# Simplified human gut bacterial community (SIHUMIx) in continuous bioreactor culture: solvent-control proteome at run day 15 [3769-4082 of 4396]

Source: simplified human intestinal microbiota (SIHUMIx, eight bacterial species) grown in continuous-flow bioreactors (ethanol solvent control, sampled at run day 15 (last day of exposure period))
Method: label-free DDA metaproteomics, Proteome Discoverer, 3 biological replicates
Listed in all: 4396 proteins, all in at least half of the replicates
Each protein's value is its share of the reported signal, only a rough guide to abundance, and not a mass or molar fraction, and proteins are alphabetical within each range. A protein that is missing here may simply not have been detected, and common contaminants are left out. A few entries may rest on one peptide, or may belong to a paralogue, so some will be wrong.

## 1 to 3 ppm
Gene or accession	Protein name	Matched species
A0A6P1YUJ2	Ribosomal silencing factor RsfS OS	
A0A6P1YVG7	Flavodoxin_5 domain-containing protein OS	
A0A6P1YVI6	ABC transporter ATP-binding protein OS	
A0A6P1YVM2	Aldose 1-epimerase OS	
A0A6P1YVP4	4Fe-4S dicluster domain-containing protein OS	
A0A6P1YVR5	4-hydroxy-3-methylbut-2-enyl diphosphate reductase OS	
A0A6P1YWD9	Putative aminohydrolase SsnA OS	
A0A6P1YWJ0	Pyridoxal-phosphate dependent enzyme OS	
A0A6P1YWJ4	Citrate lyase acyl carrier protein OS	
A0A6P1YWJ6	J domain-containing protein OS	
A0A6P1YWR5	Iron-containing alcohol dehydrogenase OS	
A0A6P1YWU7	Isocitrate dehydrogenase	
A0A6P1YXF5	Glucose-1-phosphate thymidylyltransferase OS	
A0A6P1YXY6	Flagellar export protein FliJ OS	
A0A6P1YY92	Cytidylate kinase-like family protein OS	
A0A6P1YYL2	Fumarate hydratase OS	
A0A6P1YYR3	Citrate lyase alpha chain OS	
A0A6P1YZ32	V-type ATP synthase subunit F OS	
A0A6P1YZ66	Lon protease OS	
A0A6P1YZ88	2-isopropylmalate synthase OS	
A0A6P1YZB9	Tyrosine--tRNA ligase OS	
A0A6P1YZR5	Methionine--tRNA ligase OS	
A0A6P1Z044	DNA gyrase subunit A OS	
A0A6P1Z056	ABC transporter ATP-binding protein OS	
A0A6P1Z125	Glycosyl hydrolase OS	
A0A6P1Z132	KamA family radical SAM protein OS	
A0A6P1Z149	Pyrroline-5-carboxylate reductase OS	
A0A6P1Z1I3	GTP-binding protein OS	
A0A6P1Z1P7	Aldehyde dehydrogenase OS	
A0A6P1Z1Q7	Type I-C CRISPR-associated protein Cas7/Csd2 OS	
A0A6P1Z200	Uroporphyrinogen_deCOase domain-containing protein OS	
A0A6P1Z2B5	Anaerobic ribonucleoside-triphosphate reductase OS	
A0A6P1Z2B6	Chaperone protein ClpB OS	
A0A6P1Z2F1	Big_13 domain-containing protein OS	
A0A6P1Z2G5	LL-diaminopimelate aminotransferase OS	
A0A6P1Z2U2	4-hydroxy-tetrahydrodipicolinate reductase OS	
A0A6P1Z2Y7	DNA gyrase subunit B OS	
A0A6P1Z3K9	DUF4867 family protein OS	
A0A6P1Z3V6	Mannitol dehydrogenase family protein OS	
A0A6P1Z4Q4	N-acetylmuramoyl-L-alanine amidase OS	
A0A6P1Z4R5	Extracellular solute-binding protein OS	
A0A6P1Z4X2	Magnesium-transporting ATPase, P-type 1 OS	
A0A6P1Z5U8	ABC transporter permease OS	
A0A6P1Z5W0	D-lyxose/D-mannose family sugar isomerase OS	
A0A6P1Z5W1	DUF386 domain-containing protein OS	
A0A6P1Z5W6	Uncharacterized protein OS	
A0A6P1Z628	Stp1/IreP family PP2C-type Ser/Thr phosphatase OS	
A0A6P1Z634	ABC transporter ATP-binding protein OS	
A0A6P1Z642	Stage 0 sporulation protein A homolog OS	
A0A6P1Z6P6	Aminotransferase class I/II-fold pyridoxal phosphate-dependent enzyme OS	
A0A6P1Z6R7	ATP-dependent zinc metalloprotease FtsH OS	
A0A6P1Z7E6	ATP-binding cassette domain-containing protein OS	
A0A6P1Z7R8	Methionyl-tRNA formyltransferase OS	
A0A6P1Z7W4	Molybdopterin-dependent oxidoreductase OS	
A0A6P1Z812	L-arabinose isomerase OS	
A0A6P1Z8C5	Trypsin-like serine protease OS	
A0A6P1Z8H0	ATP-dependent zinc metalloprotease FtsH OS	
A0A6P1Z8H2	Carbamoyl-phosphate synthase small chain OS	
A0A6P1Z8Y2	Aamy domain-containing protein OS	
A0A6P1Z915	Metal-binding protein OS	
A0A6P1Z989	Glutamate--tRNA ligase OS	
A0A6P1Z9E7	YidC/Oxa1 family membrane protein insertase OS	
A0A6P1Z9E9	Hydrolase OS	
A0A6P1Z9I5	Alcohol dehydrogenase catalytic domain-containing protein OS	
A0A6P1Z9J3	Gfo/Idh/MocA family oxidoreductase OS	
A0A6P1ZA73	DUF1846 domain-containing protein OS	
A0A6P1ZAL4	DUF1349 domain-containing protein OS	
acrA	Multidrug efflux pump subunit AcrA	Escherichia coli
adk	Adenylate kinase OS	Clostridium butyricum
ANACAC_00119	Tetratricopeptide repeat protein OS	Anaerostipes caccae
ANACAC_00690	PTS system, Lactose/Cellobiose specific IIB subunit OS	Anaerostipes caccae
ANACAC_00888	PTS system, Fru family, IIB component OS	Anaerostipes caccae
ANACAC_01202	Aconitase domain protein OS	Anaerostipes caccae
ANACAC_01410	DUF5105 domain-containing protein	Anaerostipes caccae
ANACAC_01462	Cytidylate kinase	Anaerostipes caccae
ANACAC_01783	Uncharacterized protein	Anaerostipes caccae
ANACAC_01921	Anti-sigma factor RsgI-like middle domain-containing protein	Anaerostipes caccae
ANACAC_02011	Transcriptional regulator, AsnC family OS	Anaerostipes caccae
ANACAC_02031	Polymorphic outer membrane protein repeat (3 repeats) OS	Anaerostipes caccae
ANACAC_02152	Hydrid cluster protein-associated redox disulfide domain protein OS	Anaerostipes caccae
ANACAC_02454	Alcohol dehydrogenase, iron-dependent OS	Anaerostipes caccae
ANACAC_02672	Ketose-bisphosphate aldolase OS	Anaerostipes caccae
ANACAC_02724	Putative mannitol-specific phosphotransferase enzyme IIA component OS	Anaerostipes caccae
ANACAC_02740	YqeY-like protein OS	Anaerostipes caccae
apt	Adenine phosphoribosyltransferase OS	Thomasclavelia ramosa
asd	Aspartate-semialdehyde dehydrogenase OS	Thomasclavelia ramosa
atpB	V-type ATP synthase beta chain OS	Thomasclavelia ramosa
atpC	ATP synthase epsilon chain	Escherichia coli
atpE	ATP synthase subunit c	Escherichia coli
bamD	Outer membrane protein assembly factor BamD	Escherichia coli
BT_0008	GCN5-related N-acetyltransferase OS	Bacteroides thetaiotaomicron
BT_0053	Glycoside transferase family 4 OS	Bacteroides thetaiotaomicron
BT_0127	Putative transmembrane protein OS	Bacteroides thetaiotaomicron
BT_0140	SusC homolog OS	Bacteroides thetaiotaomicron
BT_0168	Nucleotidyltransferase family protein OS	Bacteroides thetaiotaomicron
BT_0188	RNA polymerase ECF-type sigma factor OS	Bacteroides thetaiotaomicron
BT_0217	Nitroreductase-like protein OS	Bacteroides thetaiotaomicron
BT_0383	Putative UDP-N-acetylglucosamine 2-epimerase OS	Bacteroides thetaiotaomicron
BT_0511	Lipoprotein, rSAM/lipoprotein system	Bacteroides thetaiotaomicron
BT_0525	Outer membrane protein OS	Bacteroides thetaiotaomicron
BT_0648	Molybdopterin biosynthesis protein OS	Bacteroides thetaiotaomicron
BT_0838	tRNA1(Val) (adenine(37)-N6)-methyltransferase	Bacteroides thetaiotaomicron
BT_0908	Putative conserved membrane exported protein OS	Bacteroides thetaiotaomicron
BT_0945	Uncharacterized protein	Bacteroides thetaiotaomicron
BT_0987	Putative cytochrome C-type biogenesis protein OS	Bacteroides thetaiotaomicron
BT_1011	Glycoside hydrolase family 15 OS	Bacteroides thetaiotaomicron
BT_1012	DUF4038 domain-containing protein	Bacteroides thetaiotaomicron
BT_1051	Beta-N-acetylhexosaminidase OS	Bacteroides thetaiotaomicron
BT_1123	Transcriptional regulator OS	Bacteroides thetaiotaomicron
BT_1197	RNA polymerase ECF-type sigma factor OS	Bacteroides thetaiotaomicron
BT_1239	Putative metal-dependent membrane protease OS	Bacteroides thetaiotaomicron
BT_1275	L-fuculose kinase OS	Bacteroides thetaiotaomicron
BT_1279	Putative anti-sigma factor OS	Bacteroides thetaiotaomicron
BT_1315	Ribonuclease BN OS	Bacteroides thetaiotaomicron
BT_1326	TPR domain-containing protein OS	Bacteroides thetaiotaomicron
BT_1338	dTDP-4-dehydrorhamnose 3,5-epimerase OS	Bacteroides thetaiotaomicron
BT_1357	Uncharacterized protein	Bacteroides thetaiotaomicron
BT_1407	Activator of (R)-2-hydroxyglutaryl-CoA dehydratase OS	Bacteroides thetaiotaomicron
BT_1434	Transcriptional regulator, putative catabolite control protein A OS	Bacteroides thetaiotaomicron
BT_1474	Ribosomal protein S6 modification protein-related protein OS	Bacteroides thetaiotaomicron
BT_1483	Two-component system sensor histidine kinase OS	Bacteroides thetaiotaomicron
BT_1495	Siderophore (Surfactin) biosynthesis regulatory protein OS	Bacteroides thetaiotaomicron
BT_1498	Adenine DNA glycosylase OS	Bacteroides thetaiotaomicron
BT_1558	OMP_b-brl domain-containing protein OS	Bacteroides thetaiotaomicron
BT_1623	Putative membrane protein OS	Bacteroides thetaiotaomicron
BT_1661	Two-component system sensor histidine kinase OS	Bacteroides thetaiotaomicron
BT_1728	RNA polymerase ECF-type sigma factor OS	Bacteroides thetaiotaomicron
BT_1963	Putative transcriptional regulator OS	Bacteroides thetaiotaomicron
BT_1994	Uncharacterized protein	Bacteroides thetaiotaomicron
BT_1999	Anaerobic ribonucleoside-triphosphate reductase-activating protein OS	Bacteroides thetaiotaomicron
BT_2068	3-oxo-5-alpha-steroid 4-dehydrogenase OS	Bacteroides thetaiotaomicron
BT_2073	Putative helicase OS	Bacteroides thetaiotaomicron
BT_2094	TonB-dependent receptor OS	Bacteroides thetaiotaomicron
BT_2205	Protein with phospholipase A2, active site OS	Bacteroides thetaiotaomicron
BT_2215	Putative transmembrane protein OS	Bacteroides thetaiotaomicron
BT_2267	Integrase protein OS	Bacteroides thetaiotaomicron
BT_2380	Putative oxidoreductase OS	Bacteroides thetaiotaomicron
BT_2390	Putative TonB-dependent transmembrane receptor OS	Bacteroides thetaiotaomicron
BT_2404	Asparaginase OS	Bacteroides thetaiotaomicron
BT_2502	Uncharacterized protein	Bacteroides thetaiotaomicron
BT_2524	Alpha-L-rhamnosidase OS	Bacteroides thetaiotaomicron
BT_2562	Putative RNA polymerase ECF-type sigma factor OS	Bacteroides thetaiotaomicron
BT_2622	Xylan alpha-1,2-glucuronidase OS	Bacteroides thetaiotaomicron
BT_2650	NYN domain-containing protein OS	Bacteroides thetaiotaomicron
BT_2675	DUF4468 domain-containing protein	Bacteroides thetaiotaomicron
BT_2750	LMWPc domain-containing protein OS	Bacteroides thetaiotaomicron
BT_2773	Forkhead-associated protein-like protein OS	Bacteroides thetaiotaomicron
BT_2802	Uncharacterized protein	Bacteroides thetaiotaomicron
BT_2811	Alkyl hydroperoxide reductase subunit F OS	Bacteroides thetaiotaomicron
BT_2832	Rhomboid family protein OS	Bacteroides thetaiotaomicron
BT_2838	Putative lipoprotein releasing system transmembrane permease OS	Bacteroides thetaiotaomicron
BT_2926	DUF4842 domain-containing protein	Bacteroides thetaiotaomicron
BT_2937	Putative glycosyltransferase OS	Bacteroides thetaiotaomicron
BT_3001	ATP-dependent DNA helicase OS	Bacteroides thetaiotaomicron
BT_3131	Alpha-galactosidase OS	Bacteroides thetaiotaomicron
BT_3234	Outer membrane protein beta-barrel domain-containing protein	Bacteroides thetaiotaomicron
BT_3273	DUF4843 domain-containing protein	Bacteroides thetaiotaomicron
BT_3377	Glycoside transferase family 14 OS	Bacteroides thetaiotaomicron
BT_3391	Ribonuclease H OS	Bacteroides thetaiotaomicron
BT_3414	Mg2+/Co2+ transporter OS	Bacteroides thetaiotaomicron
BT_3422	MG2 domain protein	Bacteroides thetaiotaomicron
BT_3481	Putative glutaminase A OS	Bacteroides thetaiotaomicron
BT_3511	DUF3828 domain-containing protein	Bacteroides thetaiotaomicron
BT_3517	RNA polymerase ECF-type sigma factor OS	Bacteroides thetaiotaomicron
BT_3521	Alpha-1,6-mannanase OS	Bacteroides thetaiotaomicron
BT_3555	Putative membrane protein OS	Bacteroides thetaiotaomicron
BT_3583	Putative dehydrogenase OS	Bacteroides thetaiotaomicron
BT_3609	Transcriptional regulator OS	Bacteroides thetaiotaomicron
BT_3645	Two-component system sensor histidine kinase OS	Bacteroides thetaiotaomicron
BT_3750	SusC homolog OS	Bacteroides thetaiotaomicron
BT_3754	Concanavalin A-like lectin/glucanase OS	Bacteroides thetaiotaomicron
BT_3786	Two-component system sensor histidine kinase/response regulator, hybrid (One-component system) OS	Bacteroides thetaiotaomicron
BT_3863	DUF2339 domain-containing protein	Bacteroides thetaiotaomicron
BT_3906	SWIM-type domain-containing protein OS	Bacteroides thetaiotaomicron
BT_3944	Putative chloride channel protein OS	Bacteroides thetaiotaomicron
BT_3955	Lipoprotein	Bacteroides thetaiotaomicron
BT_4060	NADH dehydrogenase I, chain L OS	Bacteroides thetaiotaomicron
BT_4080	Putative cell surface protein OS	Bacteroides thetaiotaomicron
BT_4198	Putative regulatory protein OS	Bacteroides thetaiotaomicron
BT_4325	Putative efflux ABC transporter, permease protein OS	Bacteroides thetaiotaomicron
BT_4351	DUF3810 domain-containing protein	Bacteroides thetaiotaomicron
BT_4400	Uncharacterized protein	Bacteroides thetaiotaomicron
BT_4471	SusD homolog OS	Bacteroides thetaiotaomicron
BT_4496	Putative oxidoreductase OS	Bacteroides thetaiotaomicron
BT_4512	Putative zinc-type alcohol dehydrogenase OS	Bacteroides thetaiotaomicron
BT_p548208	Mobilization protein C OS	Bacteroides thetaiotaomicron
BT_p548234	DNA resolvase OS	Bacteroides thetaiotaomicron
cdd	Cytidine deaminase	Escherichia coli
cheV	Stage 0 sporulation protein A homolog OS	Clostridium butyricum
chonabc	Chondroitin sulfate ABC exolyase	Bacteroides thetaiotaomicron
CLORAM_00117	Ferredoxin OS	Thomasclavelia ramosa
CLORAM_00278	ABC transporter ATP-binding protein OS	Thomasclavelia ramosa
CLORAM_00343	Beta-glucosidase OS	Thomasclavelia ramosa
CLORAM_00637	Hsp20/alpha crystallin family protein OS	Thomasclavelia ramosa
CLORAM_00759	RelA/SpoT domain protein OS	Thomasclavelia ramosa
CLORAM_01208	Phosphoenolpyruvate carboxykinase OS	Thomasclavelia ramosa
CLORAM_01308	(2Fe-2S) ferredoxin domain-containing protein OS	Thomasclavelia ramosa
CLORAM_01521	Pyrophosphate phospho-hydrolase OS	Thomasclavelia ramosa
CLORAM_01597	TIGR00266 family protein OS	Thomasclavelia ramosa
CLORAM_02742	Cupin domain protein OS	Thomasclavelia ramosa
CLP_0097	Glycosyl transferase, group 1 OS	Clostridium butyricum
CLP_0162	Putative oligopeptide ABC transporter, oligopeptide-binding protein OS	Clostridium butyricum
CLP_0477	Putative liporotein OS	Clostridium butyricum
CLP_0676	Thiazolinyl imide reductase OS	Clostridium butyricum
CLP_1055	Oligo-1,6-glucosidase OS	Clostridium butyricum
CLP_1185	Spore coat polysaccharide biosynthesis protein SpsC OS	Clostridium butyricum
CLP_1199	Uncharacterized protein	Clostridium butyricum
CLP_1482	Putative septum site-determining protein divIVA OS	Clostridium butyricum
CLP_2412	Class II aldolase/adducin family protein OS	Clostridium butyricum
CLP_2556	Alkaline-shock protein OS	Clostridium butyricum
CLP_2870	Phosphoglucomutase OS	Clostridium butyricum
CLP_3105	Beta-galactosidase OS	Clostridium butyricum
CLP_3237	ABC transporter, permease/ATP-binding protein OS	Clostridium butyricum
CLP_4261	Iron-sulfur cluster carrier protein OS	Clostridium butyricum
CLP_4391	NADH-dependent butanol dehydrogenase OS	Clostridium butyricum
CLP_4393	Oxidoreductase FAD/NAD OS	Clostridium butyricum
cmr3	CRISPR-associated protein, Cmr3 family OS	Anaerostipes caccae
coaX	Type III pantothenate kinase	Bacteroides thetaiotaomicron
cpxR	Transcriptional regulatory protein CpxR	Escherichia coli
deoD	Purine nucleoside phosphorylase DeoD-type OS	Clostridium butyricum
dmsA	Dimethyl sulfoxide reductase DmsA	Escherichia coli
dnaA	Chromosomal replication initiator protein DnaA	Bacteroides thetaiotaomicron
elaB	Protein ElaB	Escherichia coli
elbB	Glyoxalase ElbB	Escherichia coli
engA	GTPase Der	Clostridium butyricum
eno	Enolase OS	Clostridium butyricum
eutM	Bacterial microcompartment shell protein EutM	Escherichia coli
fbp	Fructose-1,6-bisphosphatase class 1	Escherichia coli
ffh	Signal recognition particle protein OS	Clostridium butyricum
fusA	Elongation factor G	Bifidobacterium longum
galT	Galactose-1-phosphate uridylyltransferase OS	Clostridium butyricum
galU	UTP--glucose-1-phosphate uridylyltransferase OS	Clostridium butyricum
gapB	Glyceraldehyde-3-phosphate dehydrogenase OS	Lactiplantibacillus plantarum
glgP	Alpha-1,4 glucan phosphorylase OS	Thomasclavelia ramosa
gltX	Glutamate--tRNA ligase OS	Clostridium butyricum
greA	Transcription elongation factor GreA OS	Clostridium butyricum
grxD	Glutaredoxin 4	Escherichia coli
gstA	Glutathione S-transferase GstA	Escherichia coli
gyrA	DNA gyrase subunit A OS	Anaerostipes caccae
gyrB	DNA gyrase subunit B OS	Clostridium butyricum
ilvE	Branched-chain-amino-acid transaminase OS	Clostridium butyricum
ilvN	Acetolactate synthase OS	Thomasclavelia ramosa
ilvN	Acetolactate synthase OS	Anaerostipes caccae
leuB	3-isopropylmalate dehydrogenase OS	Thomasclavelia ramosa
leuB	3-isopropylmalate dehydrogenase OS	Anaerostipes caccae
lon	Lon protease	Escherichia coli
lptB	Lipopolysaccharide export system ATP-binding protein LptB	Escherichia coli
maeB	NADP-dependent malic enzyme	Escherichia coli
mdaB	NADPH:quinone oxidoreductase MdaB	Escherichia coli
menB	1,4-dihydroxy-2-naphthoyl-CoA synthase	Escherichia coli
metK	S-adenosylmethionine synthase	Escherichia coli
mgsA	Methylglyoxal synthase	Escherichia coli
minE	Cell division topological specificity factor	Escherichia coli
modA	Molybdate-binding protein ModA	Escherichia coli
mrcA	Penicillin-binding protein 1A	Escherichia coli
msiK	ATP binding protein of ABC transporter for sugars OS	Bifidobacterium longum
mtlA	PTS system mannitol-specific EIICBA component	Escherichia coli
murA	UDP-N-acetylglucosamine 1-carboxyvinyltransferase OS	Clostridium butyricum
murQ	N-acetylmuramic acid 6-phosphate etherase	Bacteroides thetaiotaomicron
napA	Periplasmic nitrate reductase	Escherichia coli
nifS	Cysteine desulfurase IscS OS	Clostridium butyricum
nirB	Nitrite reductase (NADH) large subunit	Escherichia coli
nusB	Transcription antitermination protein NusB	Escherichia coli
nusG	Transcription termination/antitermination protein NusG OS	Thomasclavelia ramosa
oppD	Oligopeptide transport ATP-binding protein OppD	Escherichia coli
panC	Pantothenate synthetase	Escherichia coli
pbg8	6-phospho-beta-glucosidase OS	Lactiplantibacillus plantarum
pepT	Peptidase T	Escherichia coli
pnp	Polyribonucleotide nucleotidyltransferase OS	Anaerostipes caccae
ppiD	Periplasmic chaperone PpiD	Escherichia coli
prfC	Peptide chain release factor RF3	Escherichia coli
ptsP	Phosphoenolpyruvate-protein phosphotransferase OS	Clostridium butyricum
purB	Adenylosuccinate lyase OS	Anaerostipes caccae
purC	Phosphoribosylaminoimidazole-succinocarboxamide synthase OS	Thomasclavelia ramosa
purC	Phosphoribosylaminoimidazole-succinocarboxamide synthase OS	Clostridium butyricum
purD	Phosphoribosylamine--glycine ligase OS	Clostridium butyricum
pyc	Pyruvate carboxylase OS	Clostridium butyricum
rfbB	dTDP-glucose 4,6-dehydratase OS	Thomasclavelia ramosa
rfbC	dTDP-4-dehydrorhamnose 3,5-epimerase	Escherichia coli
rlmF	Ribosomal RNA large subunit methyltransferase F	Bacteroides thetaiotaomicron
rnj	Ribonuclease J OS	Clostridium butyricum
rpe	Ribulose-phosphate 3-epimerase	Escherichia coli
rplP	50S ribosomal protein L16 OS	Thomasclavelia ramosa
rplT	50S ribosomal protein L20 OS	Anaerostipes caccae
rplW	Large ribosomal subunit protein uL23	Escherichia coli
rpmA	Large ribosomal subunit protein bL27	Escherichia coli
rpmF	Large ribosomal subunit protein bL32	Escherichia coli
rpmI	Large ribosomal subunit protein bL35	Escherichia coli
rpoA	DNA-directed RNA polymerase subunit alpha OS	Clostridium butyricum
rpoD	RNA polymerase sigma factor RpoD	Escherichia coli
rpoZ	DNA-directed RNA polymerase subunit omega	Escherichia coli
rpsP	30S ribosomal protein S16 OS	Clostridium butyricum
rpsR	30S ribosomal protein S18 OS	Thomasclavelia ramosa
rpsT	30S ribosomal protein S20 OS	Thomasclavelia ramosa
rraB	Regulator of ribonuclease activity B	Escherichia coli
ruvA	Holliday junction branch migration complex subunit RuvA	Bacteroides thetaiotaomicron
scpA	Methylmalonyl-CoA mutase	Escherichia coli
sdaA	L-serine dehydratase 1	Escherichia coli
serA	D-3-phosphoglycerate dehydrogenase	Escherichia coli
slyA	Transcriptional regulator SlyA	Escherichia coli
speA	Biosynthetic arginine decarboxylase	Escherichia coli
stpA	DNA-binding protein StpA	Escherichia coli
talA	Transaldolase A	Escherichia coli
tolQ	Tol-Pal system protein TolQ	Escherichia coli
upp	Uracil phosphoribosyltransferase OS	Clostridium butyricum
uvrA	UvrABC system protein A OS	Clostridium butyricum
uxaB	Altronate oxidoreductase	Escherichia coli
xylB	Xylulose kinase OS	Bacteroides thetaiotaomicron
ybaB	Nucleoid-associated protein YbaB	Escherichia coli
ybeD	UPF0250 protein YbeD	Escherichia coli
yccJ	Uncharacterized protein YccJ	Escherichia coli
ychF	Ribosome-binding ATPase YchF OS	Clostridium butyricum
ygfZ	tRNA-modifying protein YgfZ	Escherichia coli
yqjD	Uncharacterized protein YqjD	Escherichia coli